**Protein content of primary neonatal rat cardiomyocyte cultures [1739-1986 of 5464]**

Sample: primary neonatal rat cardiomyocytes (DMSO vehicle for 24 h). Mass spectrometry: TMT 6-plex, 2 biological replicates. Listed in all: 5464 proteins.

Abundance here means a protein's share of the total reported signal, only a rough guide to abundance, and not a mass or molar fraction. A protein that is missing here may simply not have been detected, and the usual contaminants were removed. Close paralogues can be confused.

Protein MEMO1 (Memo1): 120 ppm; Nischarin (Nisch): 120 ppm; Nuclear pore complex protein Nup155 (Nup155): 120 ppm; D3ZZR5_RAT Protein Snrpa1 (Snrpa1): 120 ppm; Oxygen-dependent coproporphyrinogen-III oxidase, mitochondrial (Cpox): 120 ppm; E9PTI1_RAT Protein Atp6v1h (Atp6v1h): 120 ppm; Ferritin light chain 1 (Ftl1): 120 ppm; F1M0U5_RAT Protein Nbas (Nbas): 120 ppm; Synaptobrevin homolog YKT6 (Ykt6): 120 ppm; General transcription factor IIF subunit 2 (Gtf2f2): 120 ppm; Prothrombin (F2): 120 ppm; D3ZI99_RAT PRP3 pre-mRNA processing factor 3 homolog (Yeast) (Predicted), isoform CRA_a (Prpf3): 120 ppm; Mitochondrial import inner membrane translocase subunit Tim21 (Timm21): 120 ppm; Gephyrin (Gphn): 120 ppm; Q5XFX7_RAT Protein Rad23a (Rad23a): 120 ppm; B4F7C9_RAT Protein Stt3a (Stt3a): 120 ppm; E9PTE1_RAT Protein Son (Son): 120 ppm; Palmdelphin (Palmd): 120 ppm; F1M9C9_RAT Protein Hars2 (Hars2): 120 ppm; M0R6G6_RAT Protein Nudcd3 (Nudcd3): 120 ppm; M0R635_RAT Protein LOC100909833 (LOC100909833): 120 ppm; Dynein light chain roadblock-type 1 (Dynlrb1): 120 ppm; Q99MI5_RAT Protein LOC100364487 (Srm): 120 ppm; 6-phosphogluconolactonase (Pgls): 120 ppm; D3ZLT6_RAT Protein Klhl31 (Klhl31): 120 ppm; D4AAU6_RAT Coiled-coil domain containing 25 (Predicted) (Ccdc25): 120 ppm; Galectin-9 (Lgals9): 120 ppm; D3ZM09_RAT Protein Sars2 (Sars2): 120 ppm; F1M1G4_RAT Protein Txlnb (Txlnb): 120 ppm; F1LM42_RAT Protein Ank2 (Ank2): 120 ppm.
Large ribosomal subunit protein eL32 (Rpl32): 120 ppm; CUGBP Elav-like family member 1 (Celf1): 120 ppm; Q5RKH2_RAT Galactokinase 1 (Galk1): 120 ppm; D3ZPL1_RAT Cleavage and polyadenylation specific factor 6, 68kDa (Predicted), isoform CRA_b (Cpsf6): 120 ppm; D3ZDI9_RAT Ubiquitin carboxyl-terminal hydrolase (Usp13): 120 ppm; F1LVV4_RAT Protein Rcc2 (Rcc2): 120 ppm; F1LQH9_RAT Protein Bag2 (Bag2): 120 ppm; F1M4F3_RAT Protein LOC100912235 (LOC100912235): 120 ppm; Catechol O-methyltransferase (Comt): 120 ppm; Peptidyl-prolyl cis-trans isomerase FKBP8 (Fkbp8): 120 ppm; D3ZMW5_RAT Protein Sh3pxd2a (Sh3pxd2a): 120 ppm; CCHC-type zinc finger nucleic acid binding protein (Cnbp): 120 ppm; Hepatoma-derived growth factor-related protein 3 (Hdgfl3): 120 ppm; Receptor expression-enhancing protein 5 (Reep5): 120 ppm; F1LRW9_RAT Protein Pi4ka (Pi4ka): 120 ppm; D3ZGN7_RAT Protein Mical3 (Mical3): 120 ppm; Serine/threonine-protein kinase 3 (Stk3): 120 ppm; Sodium/potassium-transporting ATPase subunit alpha-2 (Atp1a2): 120 ppm; D4A5E5_RAT Protein Sgcb (Sgcb): 120 ppm; D3ZZ26_RAT Protein phosphatase 1 regulatory subunit 3 (Ppp1r3d): 120 ppm; D3ZS58_RAT NADH dehydrogenase [ubiquinone] 1 alpha subcomplex subunit 2 (Ndufa2): 120 ppm; NADH-cytochrome b5 reductase 1 (Cyb5r1): 120 ppm; Guanine nucleotide-binding protein subunit alpha-13 (Gna13): 120 ppm; D4AE56_RAT Prostaglandin E synthase 2 (Predicted), isoform CRA_b (Ptges2): 120 ppm; Hemoglobin subunit alpha-1/2 (Hba1): 120 ppm; D3Z881_RAT Protein RGD1561609 (Tbc1d4): 120 ppm; Golgi reassembly-stacking protein 2 (Gorasp2): 120 ppm; PC4 and SFRS1-interacting protein (Psip1): 120 ppm; B1WC50_RAT Ewsr1 protein (Ewsr1): 120 ppm; Prenylcysteine oxidase 1 (Pcyox1): 120 ppm.
Q3KR55_RAT Protein U2af1 (U2af1): 120 ppm; CXXC motif containing zinc binding protein (Czib): 120 ppm; Protein phosphatase inhibitor 2 (Ppp1r2): 120 ppm; F1LQI1_RAT Hydroxyacyl glutathione hydrolase (Hagh): 120 ppm; Casein kinase II subunit beta (Csnk2b): 120 ppm; G3V8R0_RAT Protein RGD1311703 (RGD1311703): 120 ppm; TIP41-like protein (Tiprl): 120 ppm; 3-hydroxyisobutyryl-CoA hydrolase, mitochondrial (Hibch): 120 ppm; Pleckstrin homology-like domain family B member 1 (Phldb1): 120 ppm; Q6AYU5_RAT Poly(RC) binding protein 2 (Pcbp2): 120 ppm; Sodium/potassium-transporting ATPase subunit beta-3 (Atp1b3): 120 ppm; Q499S4_RAT Interferon-induced GTP-binding protein Mx1 (Mx1): 120 ppm; UPSP:K2C1_HUMAN: 120 ppm; G3V661_RAT Bromodomain adjacent to zinc finger domain protein 1B (Baz1b): 120 ppm; Anamorsin (Ciapin1): 120 ppm; Glutamate--cysteine ligase catalytic subunit (Gclc): 120 ppm; Q5RKJ9_RAT RAB10, member RAS oncogene family (Rab10): 120 ppm; D3ZJ32_RAT Protein Esyt2 (Esyt2): 120 ppm; Transmembrane emp24 domain-containing protein 9 (Tmed9): 120 ppm; Polypyrimidine tract-binding protein 3 (Ptbp3): 120 ppm; Q5U1W8_RAT High-mobility group nucleosome binding domain 1 (Hmgn1): 120 ppm; B1H230_RAT Map2k3 protein (LOC100911550): 120 ppm; Small ribosomal subunit protein mS31 (Mrps31): 120 ppm; 26S proteasome non-ATPase regulatory subunit 9 (Psmd9): 120 ppm; D4A9A6_RAT Protein Epb4.1 (Epb4.1): 120 ppm; 2',3'-cyclic-nucleotide 3'-phosphodiesterase (Cnp): 120 ppm; Q6AXW2_RAT Protein Tmod3 (Tmod3): 120 ppm; Q5U1Y3_RAT Filamin binding LIM protein 1 (Fblim1): 120 ppm; G3V798_RAT Protein Srsf4 (Srsf4): 110 ppm; F1M8B7_RAT Protein Chmp2b (Chmp2b): 110 ppm.
KH domain-containing RNA-binding protein QKI (Qki): 110 ppm; Coatomer subunit gamma-2 (Copg2): 110 ppm; Calpain-1 catalytic subunit (Capn1): 110 ppm; D4AE58_RAT Protein Kank1 (Kank1): 110 ppm; Proteasome activator complex subunit 2 (Psme2): 110 ppm; N-lysine methyltransferase SMYD2 (Smyd2): 110 ppm; D4A997_RAT HIV TAT specific factor 1 (Predicted) (Htatsf1): 110 ppm; Serine/arginine-rich splicing factor 5 (Srsf5): 110 ppm; D3ZG78_RAT Protein Zzef1 (Zzef1): 110 ppm; F1LM36_RAT Transcriptional regulator ATRX (Atrx): 110 ppm; E9PSY8_RAT Protein Eps15 (Eps15): 110 ppm; Signal recognition particle receptor subunit beta (Tf): 110 ppm; D3ZG07_RAT Protein LOC100360750 (LOC100360750): 110 ppm; CCN family member 2 (Ccn2): 110 ppm; G3V7V6_RAT All-trans-13,14-dihydroretinol saturase, isoform CRA_b (Retsat): 110 ppm; M0R9G7_RAT DNA topoisomerase 2 (Top2b): 110 ppm; Ethanolamine-phosphate cytidylyltransferase (Pcyt2): 110 ppm; Q5XI04_RAT Protein Stom (Stom): 110 ppm; FAST kinase domain-containing protein 4 (Tbrg4): 110 ppm; Acid ceramidase (Asah1): 110 ppm; Albumin (Alb): 110 ppm; E9PTW1_RAT Protein Scamp3 (Scamp3): 110 ppm; Twinfilin-1 (Twf1): 110 ppm; G3V6W5_RAT Protein Ifih1 (Ifih1): 110 ppm; D4ABS5_RAT Protein Pithd1 (Pithd1): 110 ppm; D3ZYT2_RAT Mitochondrial ribosomal protein S5 (Predicted) (Mrps5): 110 ppm; D3ZRG7_RAT Protein Rbm26 (RGD1308297): 110 ppm; D3ZG48_RAT Protein Ddx50 (Ddx50): 110 ppm; Translation initiation factor eIF2B subunit gamma (Eif2b3): 110 ppm; Adrenodoxin, mitochondrial (Fdx1): 110 ppm.
Serine/threonine-protein phosphatase PGAM5, mitochondrial (Pgam5): 110 ppm; Long-chain-fatty-acid--CoA ligase 5 (Acsl5): 110 ppm; Endothelin-converting enzyme 1 (Ece1): 110 ppm; Kinase D-interacting substrate of 220 kDa (Kidins220): 110 ppm; Serine/threonine-protein kinase mTOR (Mtor): 110 ppm; Alpha-soluble NSF attachment protein (Napa): 110 ppm; ATP-dependent RNA helicase SUPV3L1, mitochondrial (Supv3l1): 110 ppm; Evolutionarily conserved signaling intermediate in Toll pathway, mitochondrial (Ecsit): 110 ppm; D4AB17_RAT Protein LOC100912917 (Pfas): 110 ppm; F7F1N8_RAT Protein Usp39 (Usp39): 110 ppm; D4A0V6_RAT Uncharacterized protein (Anln): 110 ppm; D4A6X4_RAT Acylphosphatase (Acyp1): 110 ppm; Activating signal cointegrator 1 complex subunit 3 (Ascc3): 110 ppm; Serine/threonine-protein kinase N2 (Pkn2): 110 ppm; Small muscular protein (Smpx): 110 ppm; Thioredoxin-related transmembrane protein 2 (Tmx2): 110 ppm; Oxaloacetate tautomerase Fahd2a, mitochondrial (Fahd2a): 110 ppm; Serine/threonine-protein phosphatase 2A 65 kDa regulatory subunit A beta isoform (Ppp2r1b): 110 ppm; Cyclin-G-associated kinase (Gak): 110 ppm; Serine protease 23 (Prss23): 110 ppm; Serine/threonine-protein kinase 24 (Stk24): 110 ppm; Centrosomal protein of 170 kDa (Cep170): 110 ppm; Q5RKH5_RAT Phosphorylase kinase, beta (Phkb): 110 ppm; D4A2Z6_RAT Protein Sec63 (Sec63): 110 ppm; Transmembrane protein 43 (Tmem43): 110 ppm; F-BAR domain only protein 2 (Fcho2): 110 ppm; Alpha-adducin (Add1): 110 ppm; Neprilysin (Mme): 110 ppm; F1M4I1_RAT Protein Ctnna3 (Ctnna3): 110 ppm; Iron-responsive element-binding protein 2 (Ireb2): 110 ppm.
D3ZER6_RAT Protein Tnpo2 (Tnpo2): 110 ppm; B2RYF6_RAT Cleft lip and palate associated transmembrane protein 1 (Clptm1): 110 ppm; Ras-related protein Rab-5A (Rab5a): 110 ppm; Prefoldin subunit 2 (Pfdn2): 110 ppm; D4A022_RAT Protein Gapvd1 (Gapvd1): 110 ppm; Kynurenine--oxoglutarate transaminase 1 (Kyat1): 110 ppm; Monocarboxylate transporter 1 (Slc16a1): 110 ppm; ER membrane protein complex subunit 2 (Emc2): 110 ppm; Inositol-3-phosphate synthase 1 (Isyna1): 110 ppm; D3ZFD2_RAT Protein Galnt2 (Galnt2): 110 ppm; Glutathione S-transferase Mu 5 (Gstm5): 110 ppm; RNA-binding motif, single-stranded-interacting protein 1 (Rbms1): 110 ppm; C-type mannose receptor 2 (Mrc2): 110 ppm; Zinc finger CCCH-type antiviral protein 1 (Zc3hav1): 110 ppm; A9UMV9_RAT Ndufa7 protein (Ndufa7): 110 ppm; Ryanodine receptor 1 (Ryr1): 110 ppm; Adenosine deaminase (Ada): 110 ppm; D3ZY50_RAT ATP synthase mitochondrial F1 complex assembly factor 1 (Predicted), isoform CRA_a (Atpaf1): 110 ppm; E9PT53_RAT Protein Wfs1 (Wfs1): 110 ppm; RNA-binding protein 20 (Rbm20): 110 ppm; C-terminal-binding protein 1 (Ctbp1): 110 ppm; Vacuolar protein sorting-associated protein 4A (Vps4a): 110 ppm; Testin (Tes): 110 ppm; D3ZY47_RAT Protein RGD1559896 (RGD1559896): 110 ppm; Glycerol-3-phosphate phosphatase (Pgp): 110 ppm; Paraspeckle component 1 (Pspc1): 110 ppm; Elongation factor Ts, mitochondrial (Tsfm): 110 ppm; Coiled-coil domain-containing protein 22 (Ccdc22): 110 ppm; CAP-Gly domain-containing linker protein 2 (Clip2): 110 ppm; F1LY70_RAT Protein Birc6 (Birc6): 110 ppm.
F1M5V2_RAT Protein Glipr2 (Glipr2): 110 ppm; F1LZG6_RAT Protein Lrba (Lrba): 110 ppm; Actin-related protein 2/3 complex subunit 5-like protein (Arpc5l): 110 ppm; Sialidase-1 (Neu1): 110 ppm; Beta-glucuronidase (Gusb): 110 ppm; Lysophosphatidylserine lipase ABHD12 (Abhd12): 110 ppm; G3V9M1_RAT DEAD (Asp-Glu-Ala-Asp) box polypeptide 23 (Predicted), isoform CRA_b (Ddx23): 110 ppm; NADH dehydrogenase [ubiquinone] 1 alpha subcomplex subunit 5 (Ndufa5): 110 ppm; D4A4W6_RAT Protein Slirp (Slirp): 110 ppm; D3ZNI3_RAT Protein Pdcd11 (Pdcd11): 110 ppm; 1-phosphatidylinositol 4,5-bisphosphate phosphodiesterase gamma-1 (Plcg1): 110 ppm; Prolyl endopeptidase-like (Prepl): 110 ppm; MICAL-like protein 1 (Micall1): 110 ppm; Q6AYQ9_RAT Peptidyl-prolyl cis-trans isomerase (Ppic): 110 ppm; Mitochondrial inner membrane m-AAA protease component paraplegin (Spg7): 110 ppm; B5DF55_RAT Protein Stam (Stam): 110 ppm; D3ZTP0_RAT Protein Aldh1l2 (Aldh1l2): 110 ppm; F1MAA3_RAT Protein LOC100909464 (LOC100909464): 110 ppm; D3ZH28_RAT Protein Alpk3 (Alpk3): 110 ppm; D4ACN6_RAT Procollagen, type IV, alpha 3 (Goodpasture antigen) binding protein (Predicted), isoform CRA_a (Col4a3bp): 110 ppm; G3V8Y5_RAT DNA-directed RNA polymerase (Polr2b): 110 ppm; MAGUK p55 subfamily member 7 (Mpp7): 110 ppm; Q5XI26_RAT Signal transducer and activator of transcription (Stat2): 110 ppm; Sarcosine dehydrogenase, mitochondrial (Sardh): 110 ppm; D3ZAP9_RAT Protein Gpd1l (Gpd1l): 110 ppm; D3ZCG3_RAT Protein Mon2 (Mon2): 110 ppm; M0RDY6_RAT Protein LOC100360726 (LOC100360726): 110 ppm; M0R5K2_RAT Protein Erbb2ip (Erbb2ip): 110 ppm; M0R7E6_RAT Protein Srrt (Srrt): 110 ppm; Heat shock 70 kDa protein 14 (Hspa14): 110 ppm.
ATP synthase F(0) complex subunit g, mitochondrial (Atp5mg): 110 ppm; Q5BJT9_RAT Creatine kinase, mitochondrial 1, ubiquitous (Ckmt1b): 110 ppm; G3V752_RAT Protein Nat10 (Nat10): 110 ppm; D4A2D7_RAT Importin 4 (Predicted), isoform CRA_b (Ipo4): 110 ppm; Tubulin-specific chaperone A (Tbca): 110 ppm; Ubiquitin carboxyl-terminal hydrolase 4 (Usp4): 110 ppm; Branched-chain alpha-ketoacid dehydrogenase kinase (Bckdk): 110 ppm; Glutamate--cysteine ligase regulatory subunit (Gclm): 110 ppm; MARCKS-related protein (Marcksl1): 110 ppm; S-methyl-5'-thioadenosine phosphorylase (Mtap): 110 ppm; Prothymosin alpha (Ptma): 110 ppm; DnaJ homolog subfamily B member 6 (Dnajb6): 110 ppm; B0BNB9_RAT HtrA serine peptidase 2 (Htra2): 110 ppm; Mitochondrial amidoxime reducing component 2 (Mtarc2): 110 ppm; D3ZHK4_RAT Protein Rb1cc1 (Rb1cc1): 100 ppm; Histone H2A type 1-C (P0C169): 100 ppm; ATP-binding cassette sub-family F member 3 (Abcf3): 100 ppm; D4A0B4_RAT Protein Ankrd17 (Ankrd17): 100 ppm; Probable E3 ubiquitin-protein ligase HERC4 (Herc4): 100 ppm; Double-stranded RNA-specific adenosine deaminase (Adar): 100 ppm; D3ZYR0_RAT Protein Arhgef12 (Arhgef12): 100 ppm; D3ZF12_RAT Signal peptidase complex subunit 3 (Spcs3): 100 ppm; B0K010_RAT Protein Txndc17 (Txndc17): 100 ppm; Crk-like protein (Crkl): 100 ppm; Q6AY02_RAT Protein Rbm17 (Rbm17): 100 ppm; F1MA10_RAT Protein Art4 (Art4): 100 ppm; Mitofusin-2 (Mfn2): 100 ppm; F1LYK3_RAT Protein LOC685707 (LOC685707): 100 ppm; Actin nucleation-promoting factor WASL (Wasl): 100 ppm; Abl interactor 1 (Abi1): 100 ppm.
D4A9Z8_RAT Protein Chmp4bl1 (Chmp4bl1): 100 ppm; Q5HZY3_RAT Protein Uchl5 (Uchl5): 100 ppm; Hepatoma-derived growth factor-related protein 2 (Hdgfl2): 100 ppm; Ras-related protein Rab-8A (Rab8a): 100 ppm; F1LQJ2_RAT Protein Fhod3 (Fhod3): 100 ppm; D3ZUJ8_RAT Protein Tmtc3 (Tmtc3): 100 ppm; D3ZFB2_RAT Protein Luc7l3 (Luc7l3): 100 ppm; Q5M9F7_RAT ARP10 actin-related protein 10 homolog (S. cerevisiae) (Actr10): 100 ppm.